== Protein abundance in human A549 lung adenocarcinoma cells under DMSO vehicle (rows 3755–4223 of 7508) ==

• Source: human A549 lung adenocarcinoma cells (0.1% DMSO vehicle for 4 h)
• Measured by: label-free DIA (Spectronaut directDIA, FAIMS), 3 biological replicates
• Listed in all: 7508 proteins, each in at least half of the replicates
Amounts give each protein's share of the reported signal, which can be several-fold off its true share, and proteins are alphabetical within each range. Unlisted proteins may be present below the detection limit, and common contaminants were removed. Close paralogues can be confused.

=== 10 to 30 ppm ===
gene_name,name
ABCB10,"ATP-binding cassette sub-family B member 10, mitochondrial"
ACAD8,"Isobutyryl-CoA dehydrogenase, mitochondrial"
ACBD6,Acyl-CoA-binding domain-containing protein 6
ACOT8,Acyl-coenzyme A thioesterase 8
ACTMAP,Actin maturation protease
ACYP2,Acylphosphatase-2
AGFG2,Arf-GAP domain and FG repeat-containing protein 2
AGO1,Protein argonaute-1
AGPAT1,1-acyl-sn-glycerol-3-phosphate acyltransferase alpha
AGTPBP1,Cytosolic carboxypeptidase 1
AHCYL1,S-adenosylhomocysteine hydrolase-like protein 1
AJUBA,LIM domain-containing protein ajuba
AKAP17A,A-kinase anchor protein 17A
ALG2,"Alpha-1,3/1,6-mannosyltransferase ALG2"
ALKBH5,RNA demethylase ALKBH5
ALMS1,Centrosome-associated protein ALMS1
ANAPC2,Anaphase-promoting complex subunit 2
ANAPC5,Anaphase-promoting complex subunit 5
ANKRD52,Serine/threonine-protein phosphatase 6 regulatory ankyrin repeat subunit C
ANKZF1,tRNA endonuclease ANKZF1
ANLN,Anillin
ANO6,Anoctamin-6
AP4E1,AP-4 complex subunit epsilon-1
APOBEC3C,DNA dC->dU-editing enzyme APOBEC-3C
ARHGAP5,Rho GTPase-activating protein 5
ARID1A,AT-rich interactive domain-containing protein 1A
ARL15,ADP-ribosylation factor-like protein 15
ARL8A,ADP-ribosylation factor-like protein 8A
ARMC10,Armadillo repeat-containing protein 10
ARMC9,LisH domain-containing protein ARMC9
ARSD,Arylsulfatase D
ASAP2,"Arf-GAP with SH3 domain, ANK repeat and PH domain-containing protein 2"
ASH1L,Histone-lysine N-methyltransferase ASH1L
ATG4B,Cysteine protease ATG4B
ATG9A,Autophagy-related protein 9A
ATL1,Atlastin-1
ATP2B4,Plasma membrane calcium-transporting ATPase 4
ATP6AP2,Renin receptor
ATPAF1,ATP synthase mitochondrial F1 complex assembly factor 1
ATRIP,ATR-interacting protein
ATXN2,Ataxin-2
AUH,"Methylglutaconyl-CoA hydratase, mitochondrial"
AURKB,Aurora kinase B
BAIAP2,BAR/IMD domain-containing adapter protein 2
BCL10,B-cell lymphoma/leukemia 10
BCL7A,B-cell CLL/lymphoma 7 protein family member A
BCR,Breakpoint cluster region protein
BLOC1S4,Biogenesis of lysosome-related organelles complex 1 subunit 4
BOD1L1,Biorientation of chromosomes in cell division protein 1-like 1
BOLA1,BolA-like protein 1
C17orf75,Protein Njmu-R1
C19orf12,Protein C19orf12
C1GALT1,Glycoprotein-N-acetylgalactosamine 3-beta-galactosyltransferase 1
CAAP1,Caspase activity and apoptosis inhibitor 1
CADM1,Cell adhesion molecule 1
CCDC50,Coiled-coil domain-containing protein 50
CCDC90B,"Coiled-coil domain-containing protein 90B, mitochondrial"
CD81,CD81 antigen
CDC42BPA,Serine/threonine-protein kinase MRCK alpha
CEBPB,CCAAT/enhancer-binding protein beta
CEP97,Centrosomal protein of 97 kDa
CHCHD5,Coiled-coil-helix-coiled-coil-helix domain-containing protein 5
CHDH,"Choline dehydrogenase, mitochondrial"
CHM,Rab proteins geranylgeranyltransferase component A 1
CHTF18,Chromosome transmission fidelity protein 18 homolog
CISD1,CDGSH iron-sulfur domain-containing protein 1
CISD3,"CDGSH iron-sulfur domain-containing protein 3, mitochondrial"
CKS2,Cyclin-dependent kinases regulatory subunit 2
CLN5,Bis(monoacylglycero)phosphate synthase CLN5
CMC2,COX assembly mitochondrial protein 2 homolog
COG1,Conserved oligomeric Golgi complex subunit 1
COG5,Conserved oligomeric Golgi complex subunit 5
COL18A1,Collagen alpha-1(XVIII) chain
COL5A2,Collagen alpha-2(V) chain
COQ5,"2-methoxy-6-polyprenyl-1,4-benzoquinol methylase, mitochondrial"
CPEB2,Cytoplasmic polyadenylation element-binding protein 2
CPM,Carboxypeptidase M
CPSF4,Cleavage and polyadenylation specificity factor subunit 4
CRABP1,Cellular retinoic acid-binding protein 1
CRLF3,Cytokine receptor-like factor 3
CSTF2T,Cleavage stimulation factor subunit 2 tau variant
CTTNBP2NL,CTTNBP2 N-terminal-like protein
CTU1,Cytoplasmic tRNA 2-thiolation protein 1
CWC22,Pre-mRNA-splicing factor CWC22 homolog
CYBRD1,Plasma membrane ascorbate-dependent reductase CYBRD1
DAGLB,Diacylglycerol lipase-beta
DCAF1,DDB1- and CUL4-associated factor 1
DCBLD2,"Discoidin, CUB and LCCL domain-containing protein 2"
DDRGK1,DDRGK domain-containing protein 1
DDX55,ATP-dependent RNA helicase DDX55
DEGS1,Sphingolipid delta(4)-desaturase DES1
DHX33,ATP-dependent RNA helicase DHX33
DICER1,Endoribonuclease Dicer
DIDO1,Death-inducer obliterator 1
DIP2A,Disco-interacting protein 2 homolog A
DMAC2L,"ATP synthase subunit s, mitochondrial"
DMTN,Dematin
DNAJC12,DnaJ homolog subfamily C member 12
DNAJC16,DnaJ homolog subfamily C member 16
DNASE2,Deoxyribonuclease-2-alpha
DOCK1,Dedicator of cytokinesis protein 1
DRAP1,Dr1-associated corepressor
DYNC2H1,Cytoplasmic dynein 2 heavy chain 1
ECT2,Protein ECT2
EDC3,Enhancer of mRNA-decapping protein 3
EEFSEC,Selenocysteine-specific elongation factor
EIF1,Eukaryotic translation initiation factor 1
ELMOD2,ELMO domain-containing protein 2
ELP4,Elongator complex protein 4
EMC6,ER membrane protein complex subunit 6
EP400,E1A-binding protein p400
ERCC2,General transcription and DNA repair factor IIH helicase subunit XPD
ETNK1,Ethanolamine kinase 1
EXT2,Exostosin-2
FAM120B,Constitutive coactivator of peroxisome proliferator-activated receptor gamma
FAM120C,Constitutive coactivator of PPAR-gamma-like protein 2
FANCI,Fanconi anemia group I protein
FAU,Ubiquitin-like FUBI-ribosomal protein eS30 fusion protein
FBXO21,F-box only protein 21
FBXO30,F-box only protein 30
FCGRT,IgG receptor FcRn large subunit p51
FHIP2A,FHF complex subunit HOOK interacting protein 2A
FKBP11,Peptidyl-prolyl cis-trans isomerase FKBP11
FNBP1,Formin-binding protein 1
FNBP4,Formin-binding protein 4
FNTB,Protein farnesyltransferase subunit beta
FZD6,Frizzled-6
GABARAP,Gamma-aminobutyric acid receptor-associated protein
GADD45GIP1,Large ribosomal subunit protein mL64
GALNT10,Polypeptide N-acetylgalactosaminyltransferase 10
GATAD2A,Transcriptional repressor p66-alpha
GATAD2B,Transcriptional repressor p66-beta
GET4,Golgi to ER traffic protein 4 homolog
GGH,Gamma-glutamyl hydrolase
GHITM,Growth hormone-inducible transmembrane protein
GINS1,DNA replication complex GINS protein PSF1
GLE1,mRNA export factor GLE1
GLT8D1,Glycosyltransferase 8 domain-containing protein 1
GM2A,Ganglioside GM2 activator
GMPPA,Mannose-1-phosphate guanylyltransferase regulatory subunit alpha
GNAQ,Guanine nucleotide-binding protein G(q) subunit alpha
GNPDA2,Glucosamine-6-phosphate deaminase 2
GOLGA1,Golgin subfamily A member 1
GOLIM4,Golgi integral membrane protein 4
GOLT1B,Vesicle transport protein GOT1B
GPAM,"Glycerol-3-phosphate acyltransferase 1, mitochondrial"
GPAT4,Glycerol-3-phosphate acyltransferase 4
GPATCH1,G patch domain-containing protein 1
GPATCH4,G patch domain-containing protein 4
GPRC5C,G-protein coupled receptor family C group 5 member C
GSKIP,GSK3B-interacting protein
GTF2E1,General transcription factor IIE subunit 1
GTF2F2,General transcription factor IIF subunit 2
GTF3C3,General transcription factor 3C polypeptide 3
GTPBP10,GTP-binding protein 10
GUK1,Guanylate kinase
H3-7,Histone H3-7
H6PD,GDH/6PGL endoplasmic bifunctional protein
HAT1,Histone acetyltransferase type B catalytic subunit
HAUS4,HAUS augmin-like complex subunit 4
HAUS7,HAUS augmin-like complex subunit 7
HDHD2,Haloacid dehalogenase-like hydrolase domain-containing protein 2
HDHD5,Haloacid dehalogenase-like hydrolase domain-containing 5
HERC2,E3 ubiquitin-protein ligase HERC2
HINT3,Adenosine 5'-monophosphoramidase HINT3
HMG20A,High mobility group protein 20A
HOMER3,Homer protein homolog 3
HPS6,BLOC-2 complex member HPS6
HTRA2,"Serine protease HTRA2, mitochondrial"
HYPK,Huntingtin-interacting protein K
IFRD2,Interferon-related developmental regulator 2
IFT74,Intraflagellar transport protein 74 homolog
IGFBP7,Insulin-like growth factor-binding protein 7
IMPA2,Inositol monophosphatase 2
INPP4A,Inositol polyphosphate-4-phosphatase type I A
INTS14,Integrator complex subunit 14
IQGAP3,Ras GTPase-activating-like protein IQGAP3
ISY1,Pre-mRNA-splicing factor ISY1 homolog
ISYNA1,Inositol-3-phosphate synthase 1
ITCH,E3 ubiquitin-protein ligase Itchy homolog
ITPK1,Inositol-tetrakisphosphate 1-kinase
ITSN2,Intersectin-2
IVNS1ABP,Influenza virus NS1A-binding protein
KAT7,Histone acetyltransferase KAT7
KATNA1,Katanin p60 ATPase-containing subunit A1
KCNAB2,Voltage-gated potassium channel subunit beta-2
KIF11,Kinesin-like protein KIF11
KIF1C,Kinesin-like protein KIF1C
KIF22,Kinesin-like protein KIF22
KNOP1,Lysine-rich nucleolar protein 1
KXD1,KxDL motif-containing protein 1
L3MBTL2,Lethal(3)malignant brain tumor-like protein 2
LANCL2,LanC-like protein 2
LAPTM4B,Lysosomal-associated transmembrane protein 4B
LPGAT1,Acyl-CoA:lysophosphatidylglycerol acyltransferase 1
LRRC57,Leucine-rich repeat-containing protein 57
LRRC8A,Volume-regulated anion channel subunit LRRC8A
LRRC8C,Volume-regulated anion channel subunit LRRC8C
LSM5,U6 snRNA-associated Sm-like protein LSm5
LTN1,E3 ubiquitin-protein ligase listerin
LUC7L3,Luc7-like protein 3
MACROH2A2,Core histone macro-H2A.2
MAGI3,"Membrane-associated guanylate kinase, WW and PDZ domain-containing protein 3"
MAP2K7,Dual specificity mitogen-activated protein kinase kinase 7
MAP4K3,Mitogen-activated protein kinase kinase kinase kinase 3
MAP4K5,Mitogen-activated protein kinase kinase kinase kinase 5
MAP7D1,MAP7 domain-containing protein 1
MAPK9,Mitogen-activated protein kinase 9
MAST4,Microtubule-associated serine/threonine-protein kinase 4
MCM3AP,Germinal-center associated nuclear protein
ME3,"NADP-dependent malic enzyme, mitochondrial"
MED19,Mediator of RNA polymerase II transcription subunit 19
MED23,Mediator of RNA polymerase II transcription subunit 23
METTL2A,tRNA N(3)-cytidine methyltransferase METTL2A
METTL3,N(6)-adenosine-methyltransferase catalytic subunit METTL3
MFF,Mitochondrial fission factor
MFN2,Mitofusin-2
MGMT,Methylated-DNA--protein-cysteine methyltransferase
MID1IP1,Mid1-interacting protein 1
MLYCD,"Malonyl-CoA decarboxylase, mitochondrial"
MMUT,"Methylmalonyl-CoA mutase, mitochondrial"
MOB4,MOB-like protein phocein
MOCS2,Molybdopterin synthase catalytic subunit
MORC2,ATPase MORC2
MORC4,MORC family CW-type zinc finger protein 4
MRC2,C-type mannose receptor 2
MRPS33,Small ribosomal subunit protein mS33
MSMO1,Methylsterol monooxygenase 1
MTX3,Metaxin-3
MUL1,Mitochondrial ubiquitin ligase activator of NFKB 1
MYO5A,Unconventional myosin-Va
MYO9B,Unconventional myosin-IXb
NACC1,Nucleus accumbens-associated protein 1
NAGLU,Alpha-N-acetylglucosaminidase
NAV1,Neuron navigator 1
NCOA4,Nuclear receptor coactivator 4
NDUFA5,NADH dehydrogenase [ubiquinone] 1 alpha subcomplex subunit 5
NDUFA7,NADH dehydrogenase [ubiquinone] 1 alpha subcomplex subunit 7
NDUFAF3,NADH dehydrogenase [ubiquinone] 1 alpha subcomplex assembly factor 3
NDUFAF8,NADH dehydrogenase [ubiquinone] 1 alpha subcomplex assembly factor 8
NEDD1,Protein NEDD1
NELFA,Negative elongation factor A
NLRX1,NLR family member X1
NOA1,Nitric oxide-associated protein 1
NOL8,Nucleolar protein 8
NPEPL1,Probable aminopeptidase NPEPL1
NSUN4,5-cytosine rRNA methyltransferase NSUN4
NUDT16,U8 snoRNA-decapping enzyme
NUDT16L1,Tudor-interacting repair regulator protein
NUDT2,Bis(5'-nucleosyl)-tetraphosphatase [asymmetrical]
NUDT9,"ADP-ribose pyrophosphatase, mitochondrial"
OAS1,2'-5'-oligoadenylate synthase 1
OCC1,Overexpressed in colon carcinoma 1 protein
ORC2,Origin recognition complex subunit 2
ORC6,Origin recognition complex subunit 6
P2RX4,P2X purinoceptor 4
PAF1,RNA polymerase II-associated factor 1 homolog
PALS1,Protein PALS1
PANK4,4'-phosphopantetheine phosphatase
PARP14,Protein mono-ADP-ribosyltransferase PARP14
PCYT2,Ethanolamine-phosphate cytidylyltransferase
PDHX,"Pyruvate dehydrogenase protein X component, mitochondrial"
PDSS2,All trans-polyprenyl-diphosphate synthase PDSS2
PDXP,Chronophin
PDZD11,PDZ domain-containing protein 11
PEA15,Astrocytic phosphoprotein PEA-15
PEG10,Retrotransposon-derived protein PEG10
PEX1,Peroxisomal ATPase PEX1
PEX14,Peroxisomal membrane protein PEX14
PFDN1,Prefoldin subunit 1
PGGT1B,Geranylgeranyl transferase type-1 subunit beta
PHACTR4,Phosphatase and actin regulator 4
PHC2,Polyhomeotic-like protein 2
PHLDA1,Pleckstrin homology-like domain family A member 1
PHYH,"Phytanoyl-CoA dioxygenase, peroxisomal"
PI4KA,Phosphatidylinositol 4-kinase alpha
PIGK,GPI-anchor transamidase
PIGU,GPI-anchor transamidase component PIGU
PIK3C3,Phosphatidylinositol 3-kinase catalytic subunit type 3
PIP4P1,"Type 1 phosphatidylinositol 4,5-bisphosphate 4-phosphatase"
PITPNM1,Membrane-associated phosphatidylinositol transfer protein 1
PLAU,Urokinase-type plasminogen activator
PNMA2,Paraneoplastic antigen Ma2
POLA1,DNA polymerase alpha catalytic subunit
POLR3E,DNA-directed RNA polymerase III subunit RPC5
POLRMT,"DNA-directed RNA polymerase, mitochondrial"
POMP,Proteasome maturation protein
PPP1R8,Nuclear inhibitor of protein phosphatase 1
PPP2R2D,Serine/threonine-protein phosphatase 2A 55 kDa regulatory subunit B delta isoform
PPP4R3B,Serine/threonine-protein phosphatase 4 regulatory subunit 3B
PRKCI,Protein kinase C iota type
PRODH,"Proline dehydrogenase 1, mitochondrial"
PRPF38A,Pre-mRNA-splicing factor 38A
PRRC2A,Protein PRRC2A
PTCD1,"Pentatricopeptide repeat-containing protein 1, mitochondrial"
PTK2B,Protein-tyrosine kinase 2-beta
PTMA,Prothymosin alpha
PTPN2,Tyrosine-protein phosphatase non-receptor type 2
PTPN6,Tyrosine-protein phosphatase non-receptor type 6
PTPRF,Receptor-type tyrosine-protein phosphatase F
PTRH1,Peptidyl-tRNA hydrolase
Q6ZSR9,Uncharacterized protein FLJ45252
RAB13,Ras-related protein Rab-13
RAB3B,Ras-related protein Rab-3B
RABAC1,Prenylated Rab acceptor protein 1
RAI1,Retinoic acid-induced protein 1
RALGAPA1,Ral GTPase-activating protein subunit alpha-1
RALGAPB,Ral GTPase-activating protein subunit beta
RAPGEF2,Rap guanine nucleotide exchange factor 2
RAPGEF6,Rap guanine nucleotide exchange factor 6
RARS2,"Probable arginine--tRNA ligase, mitochondrial"
RBM15B,Putative RNA-binding protein 15B
RBM23,Probable RNA-binding protein 23
RBM26,RNA-binding protein 26
RBM5,RNA-binding protein 5
RBM6,RNA-binding protein 6
RBMS2,"RNA-binding motif, single-stranded-interacting protein 2"
RFX5,DNA-binding protein RFX5
RIF1,Telomere-associated protein RIF1
RIMOC1,RAB7A-interacting MON1-CCZ1 complex subunit 1
RIN1,Ras and Rab interactor 1
RING1,E3 ubiquitin-protein ligase RING1
RIOX2,Ribosomal oxygenase 2
RMND1,Required for meiotic nuclear division protein 1 homolog
RNF126,E3 ubiquitin-protein ligase RNF126
RNF14,E3 ubiquitin-protein ligase RNF14
ROMO1,Reactive oxygen species modulator 1
RPIA,Ribose-5-phosphate isomerase
RPRD2,Regulation of nuclear pre-mRNA domain-containing protein 2
RPUSD3,Mitochondrial mRNA pseudouridine synthase RPUSD3
RRAGD,Ras-related GTP-binding protein D
RRM2B,Ribonucleoside-diphosphate reductase subunit M2 B
RRP7A,Ribosomal RNA-processing protein 7 homolog A
RSF1,Remodeling and spacing factor 1
RTF1,RNA polymerase-associated protein RTF1 homolog
SAMD4B,Protein Smaug homolog 2
SARM1,NAD(+) hydrolase SARM1
SCAF1,"Splicing factor, arginine/serine-rich 19"
SCAF11,Protein SCAF11
SCML2,Sex comb on midleg-like protein 2
SCPEP1,Retinoid-inducible serine carboxypeptidase
SCRN2,Secernin-2
SCYL3,Protein-associating with the carboxyl-terminal domain of ezrin
SEC14L1,SEC14-like protein 1
SEC14L2,SEC14-like protein 2
SELENOI,Ethanolaminephosphotransferase 1
SH3BP4,SH3 domain-binding protein 4
SIRT3,"NAD-dependent protein deacetylase sirtuin-3, mitochondrial"
SLC22A3,Solute carrier family 22 member 3
SLC25A15,Mitochondrial ornithine transporter 1
SLC25A19,Mitochondrial thiamine pyrophosphate carrier
SLC25A20,Mitochondrial carnitine/acylcarnitine carrier protein
SLC30A7,Zinc transporter 7
SLC35E1,Solute carrier family 35 member E1
SLC37A3,Sugar phosphate exchanger 3
SLFN11,Schlafen family member 11
SMAP,Small acidic protein
SMARCC1,SWI/SNF complex subunit SMARCC1
SMARCD3,SWI/SNF-related matrix-associated actin-dependent regulator of chromatin subfamily D member 3
SMG6,Telomerase-binding protein EST1A
SMG9,Nonsense-mediated mRNA decay factor SMG9
SMOX,Spermine oxidase
SNAP25,Synaptosomal-associated protein 25
SPDL1,Protein Spindly
SPECC1L,Cytospin-A
SPG7,Mitochondrial inner membrane m-AAA protease component paraplegin
SPOUT1,28S rRNA (uridine-N(3))-methyltransferase
SPRYD7,SPRY domain-containing protein 7
SRBD1,S1 RNA-binding domain-containing protein 1
STAT5B,Signal transducer and activator of transcription 5B
STK10,Serine/threonine-protein kinase 10
STRIP1,Striatin-interacting protein 1
STX18,Syntaxin-18
SUMO2,Small ubiquitin-related modifier 2
SYT1,Synaptotagmin-1
TAF7,Transcription initiation factor TFIID subunit 7
TAP2,Antigen peptide transporter 2
TAPT1,Transmembrane anterior posterior transformation protein 1 homolog
TBC1D10B,TBC1 domain family member 10B
TBC1D22A,TBC1 domain family member 22A
TBC1D23,TBC1 domain family member 23
TCEAL1,Transcription elongation factor A protein-like 1
TCF25,Ribosome quality control complex subunit TCF25
TEFM,"Transcription elongation factor, mitochondrial"
TGFBR2,TGF-beta receptor type-2
TLN2,Talin-2
TMA16,Translation machinery-associated protein 16
TMEM115,Transmembrane protein 115
TMEM192,Transmembrane protein 192
TMEM209,Transmembrane protein 209
TMUB1,Transmembrane and ubiquitin-like domain-containing protein 1
TMX4,Thioredoxin-related transmembrane protein 4
TPP1,Tripeptidyl-peptidase 1
TPRKB,EKC/KEOPS complex subunit TPRKB
TRA2A,Transformer-2 protein homolog alpha
TRAPPC11,Trafficking protein particle complex subunit 11
TRAPPC13,Trafficking protein particle complex subunit 13
TRAPPC6B,Trafficking protein particle complex subunit 6B
TRAPPC8,Trafficking protein particle complex subunit 8
TRAPPC9,Trafficking protein particle complex subunit 9
TRIM33,E3 ubiquitin-protein ligase TRIM33
TRIM56,E3 ubiquitin-protein ligase TRIM56
TRMT2A,tRNA (uracil-5-)-methyltransferase homolog A
TRMT61A,tRNA (adenine(58)-N(1))-methyltransferase catalytic subunit TRMT61A
TTC19,"Tetratricopeptide repeat protein 19, mitochondrial"
TTC28,Tetratricopeptide repeat protein 28
TTYH3,Protein tweety homolog 3
TUBGCP3,Gamma-tubulin complex component 3
TUSC3,Dolichyl-diphosphooligosaccharide--protein glycosyltransferase subunit TUSC3
TVP23C/TVP23B,Golgi apparatus membrane protein TVP23 homolog C
TYMS,Thymidylate synthase
TYSND1,Peroxisomal leader peptide-processing protease
UBAP1,Ubiquitin-associated protein 1
UBASH3B,Ubiquitin-associated and SH3 domain-containing protein B
UBE2L6,Ubiquitin/ISG15-conjugating enzyme E2 L6
UBE4B,Ubiquitin conjugation factor E4 B
UBR7,Putative E3 ubiquitin-protein ligase UBR7
UBXN4,UBX domain-containing protein 4
UBXN7,UBX domain-containing protein 7
UCKL1,Uridine-cytidine kinase-like 1
UFSP2,Ufm1-specific protease 2
UGT1A9,UDP-glucuronosyltransferase 1A9
UPF3B,Regulator of nonsense transcripts 3B
UQCC2,Ubiquinol-cytochrome c reductase complex assembly factor 2
URB1,Nucleolar pre-ribosomal-associated protein 1
URB2,Unhealthy ribosome biogenesis protein 2 homolog
USE1,Vesicle transport protein USE1
USP16,Ubiquitin carboxyl-terminal hydrolase 16
USP19,Ubiquitin carboxyl-terminal hydrolase 19
USP22,Ubiquitin carboxyl-terminal hydrolase 22
USP3,Ubiquitin carboxyl-terminal hydrolase 3
USP36,Ubiquitin carboxyl-terminal hydrolase 36
USP4,Ubiquitin carboxyl-terminal hydrolase 4
USP48,Ubiquitin carboxyl-terminal hydrolase 48
VIRMA,Protein virilizer homolog
VKORC1,Vitamin K epoxide reductase complex subunit 1
VPS11,Vacuolar protein sorting-associated protein 11 homolog
VPS52,Vacuolar protein sorting-associated protein 52 homolog
VPS72,Vacuolar protein sorting-associated protein 72 homolog
VRK2,Serine/threonine-protein kinase VRK2
VTI1A,Vesicle transport through interaction with t-SNAREs homolog 1A
WASF2,Actin-binding protein WASF2
WASHC2C,WASH complex subunit 2C
WBP4,WW domain-binding protein 4
WDR37,WD repeat-containing protein 37
WDR45B,WD repeat domain phosphoinositide-interacting protein 3
WDR46,WD repeat-containing protein 46
WDR5,WD repeat-containing protein 5
WDR6,tRNA (34-2'-O)-methyltransferase regulator WDR6
WDR70,WD repeat-containing protein 70
WDR73,Integrator complex assembly factor WDR73
WDR74,WD repeat-containing protein 74
WRNIP1,ATPase WRNIP1
WWC1,Protein KIBRA
YBEY,Endoribonuclease YbeY
YES1,Tyrosine-protein kinase Yes
ZBTB7A,Zinc finger and BTB domain-containing protein 7A
ZC3H13,Zinc finger CCCH domain-containing protein 13
ZC3HC1,Zinc finger C3HC-type protein 1
ZDHHC13,Palmitoyltransferase ZDHHC13
ZFAND1,AN1-type zinc finger protein 1
ZFYVE21,Zinc finger FYVE domain-containing protein 21
ZFYVE26,Zinc finger FYVE domain-containing protein 26
ZMIZ1,Zinc finger MIZ domain-containing protein 1
ZMYM2,Zinc finger MYM-type protein 2
ZMYM3,Zinc finger MYM-type protein 3
ZNF579,Zinc finger protein 579
ZNF593,Zinc finger protein 593
ZNHIT2,Zinc finger HIT domain-containing protein 2